Mouse amniotic fluid proteins at embryonic day 17 compared with day 11

Amniotic fluid was collected from mouse fetuses at embryonic day 11, before skin stratification, and at day 17, when the epidermal barrier is forming. The study used such stage-dependent fluid to ask whether amniotic fluid promotes keratinocyte differentiation, measured through transglutaminase activity.

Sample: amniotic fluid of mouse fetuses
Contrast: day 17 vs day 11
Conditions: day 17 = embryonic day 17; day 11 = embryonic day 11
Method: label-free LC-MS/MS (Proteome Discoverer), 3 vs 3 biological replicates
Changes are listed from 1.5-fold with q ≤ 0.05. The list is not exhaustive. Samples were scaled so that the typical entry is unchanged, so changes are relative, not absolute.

Of 428 proteins compared, 91 were higher and 69 lower in “day 17” than in “day 11”.

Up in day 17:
Dmkn (Dermokine): 310-fold, 3/3 agree; Msln (Mesothelin): 210-fold, 3/3 agree; Bpifb9a (Vomeromodulin): 110-fold, 3/3 agree; Muc19 (Submandibular gland protein C): 110-fold, 3/3 agree; Scgb1a1 (Uteroglobin): 63-fold, 3/3 agree; Anxa1 (Annexin A1): 54-fold, 3/3 agree; Apoh (Beta-2-glycoprotein 1): 39-fold, 3/3 agree; Cd5l (CD5 antigen-like): 37-fold, 3/3 agree; Cuzd1 (CUB and zona pellucida-like domain-containing protein 1): 33-fold, 2/2 agree; Hspb1 (Heat shock protein beta-1): 32-fold, 3/3 agree; A2ml1 (Alpha-2-macroglobulin-like protein 1): 27-fold, 3/3 agree; Ndrg1 (Protein NDRG1): 27-fold, 2/2 agree; Ogn (Mimecan): 24-fold, 3/3 agree; Ahsg (Alpha-2-HS-glycoprotein): 22-fold, 3/3 agree; Fcn1 (Ficolin-1): 18-fold, 2/2 agree; Cfp (Properdin): 15-fold, 2/2 agree; S100a6 (Protein S100-A6): 15-fold, 3/3 agree; Hgfac (Hepatocyte growth factor activator serine protease): 15-fold, 3/3 agree; Clec11a (C-type lectin domain family 11 member A): 15-fold, 3/3 agree; Clec3b (Tetranectin): 14-fold, 2/2 agree; Capg (Macrophage-capping protein): 13-fold, 2/2 agree; Col6a2 (Collagen alpha-2(VI) chain): 13-fold, 3/3 agree.
Tff3 (Trefoil factor 3): 12-fold, 3/3 agree; Serpina1c (Alpha-1-antitrypsin 1-3): 12-fold, 3/3 agree; Lamb3 (Laminin subunit beta-3): 11-fold, 2/2 agree; F12 (Coagulation factor XII): 11-fold, 2/2 agree; Itih2 (Inter-alpha-trypsin inhibitor heavy chain H2): 11-fold, 3/3 agree; Nccrp1 (F-box only protein 50): 11-fold, 2/2 agree; C8b (Complement component C8 beta chain): 10-fold, 2/2 agree; Agt (Angiotensinogen): 10-fold, 3/3 agree; Serpina6 (Corticosteroid-binding globulin): 10-fold, 3/3 agree; Itih3 (Inter-alpha-trypsin inhibitor heavy chain H3): 9.7-fold, 3/3 agree; Fetub (Fetuin-B): 9.3-fold, 3/3 agree; Tf (Serotransferrin): 9.3-fold, 3/3 agree; Psca (Prostate stem cell antigen): 7.9-fold, 3/3 agree; Alb (Albumin): 7.7-fold, 3/3 agree; Lox (Protein-lysine 6-oxidase): 7.5-fold, 2/2 agree; Fdps (Farnesyl pyrophosphate synthase): 7.2-fold, 2/2 agree; Pgd (6-phosphogluconate dehydrogenase, decarboxylating): 7-fold, 2/2 agree; Slc38a10 (Solute carrier family 38 member 10): 6.4-fold, 2/2 agree; Spp1 (Osteopontin): 6.1-fold, 3/3 agree; Actc1 (Actin, alpha cardiac muscle 1): 5.8-fold, 2/2 agree; Gc (Vitamin D-binding protein): 5.7-fold, 3/3 agree; Itih1 (Inter-alpha-trypsin inhibitor heavy chain H1): 5.5-fold, 2/2 agree.
Acly (ATP-citrate synthase): 5.5-fold, 2/2 agree; Serpina1d (Alpha-1-antitrypsin 1-4): 5.4-fold, 3/3 agree; Cfh (Complement factor H): 5.4-fold, 3/3 agree; Wfdc2 (WAP four-disulfide core domain protein 2): 5.4-fold, 3/3 agree; Serpinc1 (Antithrombin-III): 5.3-fold, 3/3 agree; C4b (Complement C4-B): 5.2-fold, 3/3 agree; Afm (Afamin): 5.2-fold, 2/2 agree; Sfn (14-3-3 protein sigma): 5.2-fold, 2/2 agree; Ambp (Protein AMBP): 5.2-fold, 3/3 agree; Col4a2 (Collagen alpha-2(IV) chain): 5.1-fold, 3/3 agree; Pgm1 (Phosphoglucomutase-1): 4.9-fold, 2/2 agree; C2 (Complement C2): 4.8-fold, 3/3 agree; Ecm1 (Extracellular matrix protein 1): 4.7-fold, 3/3 agree; C3 (Complement C3): 4.7-fold, 3/3 agree; Htra1 (Serine protease HTRA1): 4.5-fold, 3/3 agree; Fabp5 (Fatty acid-binding protein 5): 4.4-fold, 2/2 agree; Shbg (Sex hormone-binding globulin): 4.3-fold, 2/2 agree; Coch (Cochlin): 4.2-fold, 2/2 agree; Cfd (Complement factor D): 4.1-fold, 2/2 agree; Ppl (Periplakin): 4-fold, 3/3 agree; C1qb (Complement C1q subcomponent subunit B): 3.6-fold, 3/3 agree; Ccn2 (CCN family member 2): 3.4-fold, 2/2 agree.
Vcam1 (Vascular cell adhesion protein 1): 3.3-fold, 2/2 agree; Amy2a5 (Pancreatic alpha-amylase 2a5): 3.2-fold, 3/3 agree; Igkc (Immunoglobulin kappa constant): 3.2-fold, 3/3 agree; Cfi (Complement factor I): 3.2-fold, 3/3 agree; Islr (Immunoglobulin superfamily containing leucine-rich repeat protein): 3.1-fold, 2/2 agree; Kng1 (Kininogen-1): 3.1-fold, 3/3 agree; Clu (Clusterin): 3-fold, 3/3 agree; Ighg2b (Immunoglobulin heavy constant gamma 2B): 3-fold, 3/3 agree; Sh3bgrl3 (SH3 domain-binding glutamic acid-rich-like protein 3): 2.9-fold, 2/2 agree; F2 (Prothrombin): 2.9-fold, 3/3 agree; Hp (Haptoglobin): 2.8-fold, 3/3 agree; Spon1 (Spondin-1): 2.5-fold, 3/3 agree; Sparc (SPARC): 2.5-fold, 3/3 agree; Ywhaz (14-3-3 protein zeta/delta): 2.3-fold, 3/3 agree; Cfb (Complement factor B): 2.3-fold, 3/3 agree; Inhca (Inhibitor of carbonic anhydrase): 2.1-fold, 3/3 agree; Actb (Actin, cytoplasmic 1): 2-fold, 3/3 agree.

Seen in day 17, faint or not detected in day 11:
Bpifa2 (BPI fold-containing family A member 2): 3/3 replicates; Lypd5 (Ly6/PLAUR domain-containing protein 5): 3/3 replicates; Lypd3 (Ly6/PLAUR domain-containing protein 3): 3/3 replicates; C1qc (Complement C1q subcomponent subunit C): 3/3 replicates; Pglyrp1 (Peptidoglycan recognition protein 1): 3/3 replicates; Serpinb11 (Serpin B11): 3/3 replicates; Ccn3 (CCN family member 3): 3/3 replicates; Lamc2 (Laminin subunit gamma-2): 3/3 replicates.

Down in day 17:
Hbb-bh1 (Hemoglobin subunit beta-H1): 620-fold, 2/2 agree; Hbz (Hemoglobin subunit zeta): 45-fold, 2/2 agree; Tagln (Transgelin): 41-fold, 2/2 agree; Fxyd2 (Sodium/potassium-transporting ATPase subunit gamma): 30-fold, 2/2 agree; Hbb-b2 (Hemoglobin subunit beta-2): 30-fold, 2/2 agree; Apob (Apolipoprotein B-100): 21-fold, 3/3 agree; Hbb-y (Hemoglobin subunit epsilon-Y2): 20-fold, 3/3 agree; Pcsk9 (Proprotein convertase subtilisin/kexin type 9): 16-fold, 2/2 agree; Atp6ap1 (V-type proton ATPase subunit S1): 14-fold, 2/2 agree; Ext2 (Exostosin-2): 12-fold, 2/2 agree; Nectin2 (Nectin-2): 10-fold, 2/2 agree; Metrn (Meteorin): 10-fold, 2/2 agree; Tcn2 (Transcobalamin-2): 9.7-fold, 3/3 agree; Tnc (Tenascin): 8.8-fold, 3/3 agree; Hba (Hemoglobin subunit alpha): 8.7-fold, 3/3 agree; Efemp2 (EGF-containing fibulin-like extracellular matrix protein 2): 8.5-fold, 3/3 agree; Mbl2 (Mannose-binding protein C): 8.1-fold, 2/2 agree; Minpp1 (Multiple inositol polyphosphate phosphatase 1): 7.2-fold, 2/2 agree; Igf2 (Insulin-like growth factor 2): 7.1-fold, 3/3 agree; Plod1 (Procollagen-lysine,2-oxoglutarate 5-dioxygenase 1): 7-fold, 2/2 agree; Ces1c (Carboxylesterase 1C): 6.9-fold, 3/3 agree.
Ptk7 (Inactive tyrosine-protein kinase 7): 6.8-fold, 3/3 agree; Vcan (Versican core protein): 6.2-fold, 2/2 agree; Gpc1 (Glypican-1): 6.1-fold, 2/2 agree; Tgfbr3 (Transforming growth factor beta receptor type 3): 6-fold, 2/2 agree; Cdh11 (Cadherin-11): 5.6-fold, 2/2 agree; Nell2 (Protein kinase C-binding protein NELL2): 5.6-fold, 3/3 agree; Plod2 (Procollagen-lysine,2-oxoglutarate 5-dioxygenase 2): 5.4-fold, 2/2 agree; Bcam (Basal cell adhesion molecule): 5.3-fold, 3/3 agree; Pcdh12 (Protocadherin-12): 5.1-fold, 2/2 agree; Man1a1 (Mannosyl-oligosaccharide 1,2-alpha-mannosidase IA): 5.1-fold, 2/2 agree; Lamb1 (Laminin subunit beta-1): 5-fold, 3/3 agree; Ran (GTP-binding nuclear protein Ran): 4.9-fold, 2/2 agree; Tie1 (Tyrosine-protein kinase receptor Tie-1): 4.9-fold, 2/2 agree; Vim (Vimentin): 4.7-fold, 2/2 agree; Ybx1 (Y-box-binding protein 1): 4.7-fold, 2/2 agree; Apoe (Apolipoprotein E): 4.3-fold, 3/3 agree; Eif4h (Eukaryotic translation initiation factor 4H): 4.2-fold, 2/2 agree; Cdh2 (Cadherin-2): 4.2-fold, 3/3 agree; Hbb-b1 (Hemoglobin subunit beta-1): 4.2-fold, 2/2 agree; Ptprf (Receptor-type tyrosine-protein phosphatase F): 4-fold, 2/2 agree; Rplp2 (Large ribosomal subunit protein P2): 4-fold, 3/3 agree.
Mrc2 (C-type mannose receptor 2): 3.9-fold, 2/2 agree; A1bg (Alpha-1B-glycoprotein): 3.8-fold, 2/2 agree; Heph (Hephaestin): 3.7-fold, 2/2 agree; Nid2 (Nidogen-2): 3.6-fold, 3/3 agree; Igfbp4 (Insulin-like growth factor-binding protein 4): 3.5-fold, 3/3 agree; Pros1 (Vitamin K-dependent protein S): 3.5-fold, 2/2 agree; Epha4 (Ephrin type-A receptor 4): 3.4-fold, 3/3 agree; Spink1 (Serine protease inhibitor Kazal-type 1): 3.3-fold, 3/3 agree; App (Amyloid-beta precursor protein): 3.2-fold, 2/2 agree; Hsp90b1 (Endoplasmin): 3.1-fold, 2/2 agree; Agrn (Agrin): 3.1-fold, 2/2 agree; Dag1 (Dystroglycan 1): 3.1-fold, 3/3 agree; Ptma (Prothymosin alpha): 3.1-fold, 3/3 agree; Mstn (Growth/differentiation factor 8): 3.1-fold, 2/2 agree; Gpc4 (Glypican-4): 3-fold, 2/2 agree; Pltp (Phospholipid transfer protein): 3-fold, 3/3 agree; Igfbp2 (Insulin-like growth factor-binding protein 2): 2.9-fold, 3/3 agree; Ctsl (Procathepsin L): 2.9-fold, 2/2 agree; Bmp1 (Bone morphogenetic protein 1): 2.9-fold, 2/2 agree; Spp2 (Secreted phosphoprotein 24): 2.9-fold, 2/2 agree; Col11a1 (Collagen alpha-1(XI) chain): 2.7-fold, 3/3 agree.
Ccn4 (CCN family member 4): 2.6-fold, 2/2 agree; Thbs1 (Thrombospondin-1): 2.5-fold, 3/3 agree; Hspg2 (Basement membrane-specific heparan sulfate proteoglycan core protein): 2.4-fold, 3/3 agree; Gpx3 (Glutathione peroxidase 3): 2.2-fold, 3/3 agree; Cdh5 (Cadherin-5): 2.1-fold, 3/3 agree; Fbln1 (Fibulin-1): 1.8-fold, 3/3 agree.

Embryonic globins fall very steeply, most of all beta-H1, reflecting the loss of primitive red cells, although blood entering early samples during collection may add to the difference. Rising proteins include epidermal ones such as dermokine, alpha-2-macroglobulin-like protein 1, laminin beta-3 and gamma-2, along with airway and gland secretions (uteroglobin, vomeromodulin, Muc19) and complement components. Proteins such as Igf2, glypican-1, tenascin and Pcsk9 decline.